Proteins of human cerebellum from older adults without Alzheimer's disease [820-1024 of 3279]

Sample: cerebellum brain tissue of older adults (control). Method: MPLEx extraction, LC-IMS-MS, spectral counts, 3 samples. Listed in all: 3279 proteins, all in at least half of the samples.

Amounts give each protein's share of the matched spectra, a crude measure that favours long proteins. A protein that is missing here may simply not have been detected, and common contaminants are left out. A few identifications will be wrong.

| rank | gene | protein name | amount (%) | seen in |
| --- | --- | --- | --- | --- |
| 820 | PEA15 | Astrocytic phosphoprotein PEA-15 | 0.028 | 3/3 |
| 821 | IGSF21 | Immunoglobulin superfamily member 21 | 0.028 | 3/3 |
| 822 | APEX1 | DNA repair nuclease/redox regulator APEX1 | 0.028 | 3/3 |
| 823 | MAT2B | Methionine adenosyltransferase 2 subunit beta | 0.028 | 3/3 |
| 824 | AP1G1 | AP-1 complex subunit gamma-1 | 0.028 | 3/3 |
| 825 | RPN1 | Dolichyl-diphosphooligosaccharide--protein glycosyltransferase subunit 1 | 0.028 | 3/3 |
| 826 | RPS2 | Small ribosomal subunit protein uS5 | 0.028 | 3/3 |
| 827 | CTSB | Cathepsin B | 0.028 | 3/3 |
| 828 | SMC3 | Structural maintenance of chromosomes protein 3 | 0.028 | 3/3 |
| 829 | RYR2 | Ryanodine receptor 2 | 0.028 | 3/3 |
| 830 | LGALSL | Galectin-related protein | 0.028 | 3/3 |
| 831 | TFAM | Transcription factor A, mitochondrial | 0.028 | 3/3 |
| 832 | CD81 | CD81 antigen | 0.027 | 3/3 |
| 833 | ERP29 | Endoplasmic reticulum resident protein 29 | 0.027 | 3/3 |
| 834 | STOML2 | Stomatin-like protein 2, mitochondrial | 0.027 | 3/3 |
| 835 | SAMM50 | Sorting and assembly machinery component 50 homolog | 0.027 | 3/3 |
| 836 | U2AF2 | Splicing factor U2AF 65 kDa subunit | 0.027 | 3/3 |
| 837 | RPS4X | Small ribosomal subunit protein eS4, X isoform | 0.027 | 3/3 |
| 838 | NAP1L4 | Nucleosome assembly protein 1-like 4 | 0.027 | 3/3 |
| 839 | HDHD2 | Haloacid dehalogenase-like hydrolase domain-containing protein 2 | 0.027 | 3/3 |
| 840 | CACNA2D2 | Voltage-dependent calcium channel subunit alpha-2/delta-2 | 0.027 | 3/3 |
| 841 | NDUFB10 | NADH dehydrogenase [ubiquinone] 1 beta subcomplex subunit 10 | 0.027 | 3/3 |
| 842 | DLST | Dihydrolipoyllysine-residue succinyltransferase component of 2-oxoglutarate dehydrogenase complex, mitochondrial | 0.027 | 3/3 |
| 843 | EIF3A | Eukaryotic translation initiation factor 3 subunit A | 0.027 | 3/3 |
| 844 | DDX3X | ATP-dependent RNA helicase DDX3X | 0.027 | 3/3 |
| 845 | COL6A1 | Collagen alpha-1(VI) chain | 0.027 | 3/3 |
| 846 | CNN3 | Calponin-3 | 0.027 | 3/3 |
| 847 | NAXE | NAD(P)H-hydrate epimerase | 0.027 | 3/3 |
| 848 | HPCAL1 | Hippocalcin-like protein 1 | 0.027 | 3/3 |
| 849 | CEND1 | Cell cycle exit and neuronal differentiation protein 1 | 0.027 | 3/3 |
| 850 | UBA3 | NEDD8-activating enzyme E1 catalytic subunit | 0.027 | 3/3 |
| 851 | ADAR | Double-stranded RNA-specific adenosine deaminase | 0.027 | 3/3 |
| 852 | NDUFS8 | NADH dehydrogenase [ubiquinone] iron-sulfur protein 8, mitochondrial | 0.027 | 3/3 |
| 853 | FYN | Tyrosine-protein kinase Fyn | 0.027 | 3/3 |
| 854 | SF3A1 | Splicing factor 3A subunit 1 | 0.027 | 3/3 |
| 855 | ST13 | Hsc70-interacting protein | 0.027 | 3/3 |
| 856 | GIT1 | ARF GTPase-activating protein GIT1 | 0.027 | 3/3 |
| 857 | KIF1A | Kinesin-like protein KIF1A | 0.027 | 3/3 |
| 858 | GGH | Gamma-glutamyl hydrolase | 0.026 | 3/3 |
| 859 | GAS7 | Growth arrest-specific protein 7 | 0.026 | 3/3 |
| 860 | ARRB1 | Beta-arrestin-1 | 0.026 | 3/3 |
| 861 | PSMA2 | Proteasome subunit alpha type-2 | 0.026 | 3/3 |
| 862 | GRB2 | Growth factor receptor-bound protein 2 | 0.026 | 3/3 |
| 863 | ACTN1 | Alpha-actinin-1 | 0.026 | 3/3 |
| 864 | SMS | Spermine synthase | 0.026 | 3/3 |
| 865 | TINAGL1 | Tubulointerstitial nephritis antigen-like | 0.026 | 3/3 |
| 866 | PPP3R1 | Calcineurin subunit B type 1 | 0.026 | 3/3 |
| 867 | HAPLN2 | Hyaluronan and proteoglycan link protein 2 | 0.026 | 3/3 |
| 868 | TBCB | Tubulin-folding cofactor B | 0.026 | 3/3 |
| 869 | GATM | Glycine amidinotransferase, mitochondrial | 0.026 | 3/3 |
| 870 | MACROH2A2 | Core histone macro-H2A.2 | 0.026 | 3/3 |
| 871 | TOM1L2 | TOM1-like protein 2 | 0.026 | 3/3 |
| 872 | HNRNPDL | Heterogeneous nuclear ribonucleoprotein D-like | 0.026 | 3/3 |
| 873 | SORD | Sorbitol dehydrogenase | 0.026 | 3/3 |
| 874 | TPT1 | Translationally-controlled tumor protein | 0.026 | 3/3 |
| 875 | PPA2 | Inorganic pyrophosphatase 2, mitochondrial | 0.026 | 3/3 |
| 876 | MIF | Macrophage migration inhibitory factor | 0.026 | 3/3 |
| 877 | NDUFB8 | NADH dehydrogenase [ubiquinone] 1 beta subcomplex subunit 8, mitochondrial | 0.026 | 3/3 |
| 878 | CRAT | Carnitine O-acetyltransferase | 0.026 | 3/3 |
| 879 | G3BP2 | Ras GTPase-activating protein-binding protein 2 | 0.026 | 3/3 |
| 880 | RAN | GTP-binding nuclear protein Ran | 0.026 | 3/3 |
| 881 | RAB11B | Ras-related protein Rab-11B | 0.026 | 3/3 |
| 882 | FDXR | NADPH:adrenodoxin oxidoreductase, mitochondrial | 0.026 | 3/3 |
| 883 | TRIM3 | Tripartite motif-containing protein 3 | 0.026 | 3/3 |
| 884 | GPR158 | Metabotropic glycine receptor | 0.026 | 3/3 |
| 885 | USP9X | Ubiquitin carboxyl-terminal hydrolase 9X | 0.026 | 3/3 |
| 886 | PDCD6 | Programmed cell death protein 6 | 0.026 | 3/3 |
| 887 | PFN2 | Profilin-2 | 0.026 | 3/3 |
| 888 | DIP2B | Disco-interacting protein 2 homolog B | 0.026 | 3/3 |
| 889 | MARS1 | Methionine--tRNA ligase, cytoplasmic | 0.026 | 3/3 |
| 890 | KIF5B | Kinesin-1 heavy chain | 0.026 | 3/3 |
| 891 | RARS1 | Arginine--tRNA ligase, cytoplasmic | 0.026 | 3/3 |
| 892 | GPX1 | Glutathione peroxidase 1 | 0.026 | 3/3 |
| 893 | ENPP6 | Glycerophosphocholine cholinephosphodiesterase ENPP6 | 0.026 | 3/3 |
| 894 | ATP6V1G2 | V-type proton ATPase subunit G 2 | 0.026 | 3/3 |
| 895 | HCFC1 | Host cell factor 1 | 0.026 | 3/3 |
| 896 | CAMK2G | Calcium/calmodulin-dependent protein kinase type II subunit gamma | 0.026 | 3/3 |
| 897 | YARS1 | Tyrosine--tRNA ligase, cytoplasmic | 0.026 | 3/3 |
| 898 | ASAH1 | Acid ceramidase | 0.025 | 3/3 |
| 899 | DNAJA2 | DnaJ homolog subfamily A member 2 | 0.025 | 3/3 |
| 900 | RELCH | RAB11-binding protein RELCH | 0.025 | 3/3 |
| 901 | SNX12 | Sorting nexin-12 | 0.025 | 3/3 |
| 902 | SNCA | Alpha-synuclein | 0.025 | 3/3 |
| 903 | THOP1 | Thimet oligopeptidase | 0.025 | 3/3 |
| 904 | NAE1 | NEDD8-activating enzyme E1 regulatory subunit | 0.025 | 3/3 |
| 905 | RALA | Ras-related protein Ral-A | 0.025 | 3/3 |
| 906 | PPM1A | Protein phosphatase 1A | 0.025 | 3/3 |
| 907 | SDCBP | Syntenin-1 | 0.025 | 3/3 |
| 908 | NAP1L1 | Nucleosome assembly protein 1-like 1 | 0.025 | 3/3 |
| 909 | HAPLN1 | Hyaluronan and proteoglycan link protein 1 | 0.025 | 3/3 |
| 910 | TUBA8 | Tubulin alpha-8 chain | 0.025 | 3/3 |
| 911 | TPP1 | Tripeptidyl-peptidase 1 | 0.025 | 3/3 |
| 912 | EPM2AIP1 | EPM2A-interacting protein 1 | 0.025 | 3/3 |
| 913 | FTO | Alpha-ketoglutarate-dependent dioxygenase FTO | 0.025 | 3/3 |
| 914 | DBT | Lipoamide acyltransferase component of branched-chain alpha-keto acid dehydrogenase complex, mitochondrial | 0.025 | 3/3 |
| 915 | GMFB | Glia maturation factor beta | 0.025 | 3/3 |
| 916 | HSD17B12 | Very-long-chain 3-oxoacyl-CoA reductase | 0.025 | 3/3 |
| 917 | UQCRB | Cytochrome b-c1 complex subunit 7 | 0.025 | 3/3 |
| 918 | DYNC1I2 | Cytoplasmic dynein 1 intermediate chain 2 | 0.025 | 3/3 |
| 919 | AHCY | Adenosylhomocysteinase | 0.025 | 3/3 |
| 920 | MAPK3 | Mitogen-activated protein kinase 3 | 0.025 | 3/3 |
| 921 | ALYREF | THO complex subunit 4 | 0.025 | 3/3 |
| 922 | ATP6V1E1 | V-type proton ATPase subunit E 1 | 0.025 | 3/3 |
| 923 | PHYHIP | Phytanoyl-CoA hydroxylase-interacting protein | 0.025 | 3/3 |
| 924 | SF3B3 | Splicing factor 3B subunit 3 | 0.025 | 3/3 |
| 925 | ACOT2 | Acyl-coenzyme A thioesterase 2, mitochondrial | 0.025 | 2/3 |
| 926 | LIN7A | Protein lin-7 homolog A | 0.025 | 3/3 |
| 927 | MCU | Calcium uniporter protein, mitochondrial | 0.025 | 3/3 |
| 928 | GNA11 | Guanine nucleotide-binding protein subunit alpha-11 | 0.025 | 3/3 |
| 929 | MYH14 | Myosin-14 | 0.025 | 3/3 |
| 930 | HDGFL3 | Hepatoma-derived growth factor-related protein 3 | 0.025 | 3/3 |
| 931 | PLXNB2 | Plexin-B2 | 0.025 | 3/3 |
| 932 | PPP2R2A | Serine/threonine-protein phosphatase 2A 55 kDa regulatory subunit B alpha isoform | 0.025 | 3/3 |
| 933 | PRKRA | Interferon-inducible double-stranded RNA-dependent protein kinase activator A | 0.025 | 3/3 |
| 934 | COPS8 | COP9 signalosome complex subunit 8 | 0.025 | 3/3 |
| 935 | LANCL2 | LanC-like protein 2 | 0.025 | 3/3 |
| 936 | NME2 | Nucleoside diphosphate kinase B | 0.025 | 3/3 |
| 937 | ATP6V1D | V-type proton ATPase subunit D | 0.025 | 3/3 |
| 938 | CAPZA2 | F-actin-capping protein subunit alpha-2 | 0.025 | 3/3 |
| 939 | BASP1 | Brain acid soluble protein 1 | 0.025 | 3/3 |
| 940 | PIN1 | Peptidyl-prolyl cis-trans isomerase NIMA-interacting 1 | 0.025 | 3/3 |
| 941 | SEPHS1 | Selenide, water dikinase 1 | 0.025 | 3/3 |
| 942 | ARHGDIA | Rho GDP-dissociation inhibitor 1 | 0.025 | 3/3 |
| 943 | HTT | Huntingtin | 0.025 | 3/3 |
| 944 | DDAH2 | Putative hydrolase DDAH2 | 0.025 | 3/3 |
| 945 | PTGR2 | Prostaglandin reductase 2 | 0.024 | 3/3 |
| 946 | STMN1 | Stathmin | 0.024 | 3/3 |
| 947 | DDT | D-dopachrome decarboxylase | 0.024 | 3/3 |
| 948 | DNAJA1 | DnaJ homolog subfamily A member 1 | 0.024 | 3/3 |
| 949 | TPM1 | Tropomyosin alpha-1 chain | 0.024 | 3/3 |
| 950 | HIBCH | 3-hydroxyisobutyryl-CoA hydrolase, mitochondrial | 0.024 | 3/3 |
| 951 | CBX1 | Chromobox protein homolog 1 | 0.024 | 3/3 |
| 952 | TXN | Thioredoxin | 0.024 | 3/3 |
| 953 | HDGF | Hepatoma-derived growth factor | 0.024 | 3/3 |
| 954 | RPS3A | Small ribosomal subunit protein eS1 | 0.024 | 3/3 |
| 955 | SLC25A5 | ADP/ATP translocase 2 | 0.024 | 3/3 |
| 956 | NDUFB9 | NADH dehydrogenase [ubiquinone] 1 beta subcomplex subunit 9 | 0.024 | 3/3 |
| 957 | SELENBP1 | Methanethiol oxidase | 0.024 | 3/3 |
| 958 | AGK | Acylglycerol kinase, mitochondrial | 0.024 | 3/3 |
| 959 | PTPN23 | Tyrosine-protein phosphatase non-receptor type 23 | 0.024 | 3/3 |
| 960 | HNRNPA0 | Heterogeneous nuclear ribonucleoprotein A0 | 0.024 | 3/3 |
| 961 | SYN3 | Synapsin-3 | 0.024 | 3/3 |
| 962 | ACSL3 | Fatty acid CoA ligase Acsl3 | 0.024 | 3/3 |
| 963 | TOP2B | DNA topoisomerase 2-beta | 0.024 | 3/3 |
| 964 | MARCKS | Myristoylated alanine-rich C-kinase substrate | 0.024 | 3/3 |
| 965 | HOMER3 | Homer protein homolog 3 | 0.024 | 3/3 |
| 966 | MMUT | Methylmalonyl-CoA mutase, mitochondrial | 0.024 | 3/3 |
| 967 | TOM1 | Target of Myb1 membrane trafficking protein | 0.024 | 3/3 |
| 968 | DTNA | Dystrobrevin alpha | 0.024 | 3/3 |
| 969 | TIAM1 | Rho guanine nucleotide exchange factor TIAM1 | 0.024 | 3/3 |
| 970 | PPFIA3 | Liprin-alpha-3 | 0.024 | 3/3 |
| 971 | NBEA | Neurobeachin | 0.024 | 3/3 |
| 972 | EIF4A3 | Eukaryotic initiation factor 4A-III | 0.024 | 3/3 |
| 973 | ABLIM2 | Actin-binding LIM protein 2 | 0.024 | 3/3 |
| 974 | PSMC5 | 26S proteasome regulatory subunit 8 | 0.024 | 3/3 |
| 975 | PTGDS | Prostaglandin-H2 D-isomerase | 0.024 | 3/3 |
| 976 | MYO1C | Unconventional myosin-Ic | 0.024 | 3/3 |
| 977 | TPP2 | Tripeptidyl-peptidase 2 | 0.024 | 3/3 |
| 978 | RPL6 | Large ribosomal subunit protein eL6 | 0.024 | 3/3 |
| 979 | IVD | Isovaleryl-CoA dehydrogenase, mitochondrial | 0.024 | 3/3 |
| 980 | PIP4K2B | Phosphatidylinositol 5-phosphate 4-kinase type-2 beta | 0.024 | 3/3 |
| 981 | NFS1 | Cysteine desulfurase | 0.024 | 3/3 |
| 982 | ASNA_HUMAN |  | 0.024 | 3/3 |
| 983 | ACAA1 | 3-ketoacyl-CoA thiolase, peroxisomal | 0.024 | 3/3 |
| 984 | ERLIN2 | Erlin-2 | 0.024 | 3/3 |
| 985 | NHERF1 | Na(+)/H(+) exchange regulatory cofactor NHE-RF1 | 0.024 | 3/3 |
| 986 | APOO | MICOS complex subunit MIC26 | 0.024 | 3/3 |
| 987 | MTX2 | Metaxin-2 | 0.024 | 3/3 |
| 988 | PDHX | Pyruvate dehydrogenase protein X component, mitochondrial | 0.024 | 3/3 |
| 989 | ANP32E | Acidic leucine-rich nuclear phosphoprotein 32 family member E | 0.024 | 3/3 |
| 990 | SF3A3 | Splicing factor 3A subunit 3 | 0.024 | 3/3 |
| 991 | LHPP | Phospholysine phosphohistidine inorganic pyrophosphate phosphatase | 0.024 | 3/3 |
| 992 | GBB5_HUMAN | Guanine nucleotide-binding protein subunit beta-5 | 0.024 | 3/3 |
| 993 | CMAS | N-acylneuraminate cytidylyltransferase | 0.024 | 3/3 |
| 994 | HMGN2 | Non-histone chromosomal protein HMG-17 | 0.024 | 3/3 |
| 995 | UBE2I | SUMO-conjugating enzyme UBC9 | 0.024 | 3/3 |
| 996 | PRKAR2A | cAMP-dependent protein kinase type II-alpha regulatory subunit | 0.024 | 3/3 |
| 997 | CACYBP | Calcyclin-binding protein | 0.023 | 3/3 |
| 998 | EPB41L2 | Band 4.1-like protein 2 | 0.023 | 3/3 |
| 999 | IARS1 | Isoleucine--tRNA ligase, cytoplasmic | 0.023 | 3/3 |
| 1000 | SEC23A | Protein transport protein Sec23A | 0.023 | 3/3 |
| 1001 | GRIA2 | Glutamate receptor 2 | 0.023 | 3/3 |
| 1002 | UBA52 | Ubiquitin-ribosomal protein eL40 fusion protein | 0.023 | 2/3 |
| 1003 | CLIC4 | Chloride intracellular channel protein 4 | 0.023 | 3/3 |
| 1004 | RMDN3 | Regulator of microtubule dynamics protein 3 | 0.023 | 3/3 |
| 1005 | SSBP1 | Single-stranded DNA-binding protein, mitochondrial | 0.023 | 3/3 |
| 1006 | PFAS | Phosphoribosylformylglycinamidine synthase | 0.023 | 3/3 |
| 1007 | RPA2 | Replication protein A 32 kDa subunit | 0.023 | 3/3 |
| 1008 | AK3 | GTP:AMP phosphotransferase AK3, mitochondrial | 0.023 | 3/3 |
| 1009 | OAT | Ornithine aminotransferase, mitochondrial | 0.023 | 3/3 |
| 1010 | ATP1B3 | Sodium/potassium-transporting ATPase subunit beta-3 | 0.023 | 3/3 |
| 1011 | SHMT2 | Serine hydroxymethyltransferase, mitochondrial | 0.023 | 3/3 |
| 1012 | UBQLN1 | Ubiquilin-1 | 0.023 | 3/3 |
| 1013 | WDR61_HUMAN | WD repeat-containing protein 61 | 0.023 | 3/3 |
| 1014 | GPX4 | Phospholipid hydroperoxide glutathione peroxidase GPX4 | 0.023 | 3/3 |
| 1015 | BANF1 | Barrier-to-autointegration factor | 0.023 | 3/3 |
| 1016 | CPNE3 | Copine-3 | 0.023 | 3/3 |
| 1017 | DECR1 | 2,4-dienoyl-CoA reductase [(3E)-enoyl-CoA-producing], mitochondrial | 0.023 | 3/3 |
| 1018 | PSMD14 | 26S proteasome non-ATPase regulatory subunit 14 | 0.023 | 3/3 |
| 1019 | PSMA6 | Proteasome subunit alpha type-6 | 0.023 | 3/3 |
| 1020 | COPB1 | Coatomer subunit beta | 0.023 | 3/3 |
| 1021 | SORBS1 | Sorbin and SH3 domain-containing protein 1 | 0.023 | 3/3 |
| 1022 | LMAN1 | Protein ERGIC-53 | 0.023 | 3/3 |
| 1023 | TXNRD1 | Thioredoxin reductase 1, cytoplasmic | 0.023 | 3/3 |
| 1024 | EEF1D | Elongation factor 1-delta | 0.023 | 3/3 |